## Bacillus subtilis rpmA, Large ribosomal subunit protein bL27

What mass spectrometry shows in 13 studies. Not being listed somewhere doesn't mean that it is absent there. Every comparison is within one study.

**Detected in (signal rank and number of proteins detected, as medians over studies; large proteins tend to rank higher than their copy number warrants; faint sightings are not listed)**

cultured cells; no. 120 of 1700 (8 studies, middle half 52 to 170)
spores; no. 330 of 1500 (2 studies, 290 to 380)
spores and germinating cells; no. 690 of 1500 (1 study)

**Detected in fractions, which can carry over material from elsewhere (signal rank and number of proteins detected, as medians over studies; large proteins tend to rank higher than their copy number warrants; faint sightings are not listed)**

cultured cells, soluble fraction; no. 120 of 1700 (1 study)
cultured cells, cytosol; no. 160 of 930 (2 studies, 150 to 170)

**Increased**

75 g/L surfactin (10 min) vs untreated, in Bacillus subtilis strain 168 (KM0) cells grown in mineral salt medium: 1.5x (n=3)
3% ethanol (60 min) vs untreated, in rsbRA/rsbS stop-codon strain, in Bacillus subtilis PY79 cells with stop codons in rsbRA and rsbS and deletion of other stressosome components: 2.4x (n=3)
stressosome component deletion vs wild type, untreated, in Bacillus subtilis PY79 cells with clean deletion of rsbRA-rsbS and all other stressosome components vs Bacillus subtilis PY79 wild-type cells: 1.6x (n=3)

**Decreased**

1 mM diamide for 1 h vs untreated control, in cytosolic proteins of Bacillus subtilis 168 trp+ grown in Belitsky minimal medium: 6.6x (n=3)
60 min at 54 °C vs before heat shock, wild type, in Bacillus subtilis cultures grown in LB medium at 37 °C: 2.1x (n=3)
transition phase vs late exponential phase, wild type, in Bacillus subtilis 168 cells grown in LB: 2.1x (n=4)